REM10 (B3 domain-containing protein REM10), Arabidopsis thaliana

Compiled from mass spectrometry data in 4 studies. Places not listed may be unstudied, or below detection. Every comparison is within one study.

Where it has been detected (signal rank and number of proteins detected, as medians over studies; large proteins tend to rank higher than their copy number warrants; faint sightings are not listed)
* mature pollen  rank 790 of 3700 (1 study)
* whole plant  rank 7000 of 10000 (1 study)

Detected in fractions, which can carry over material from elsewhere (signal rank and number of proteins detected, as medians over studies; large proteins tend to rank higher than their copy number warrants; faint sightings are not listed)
* leaf, membranes  rank 530 of 2600 (1 study)

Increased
* pNHP2 line vs wild type [leaves of 28-day-old Arabidopsis thaliana plants]: 1.7× (n=3)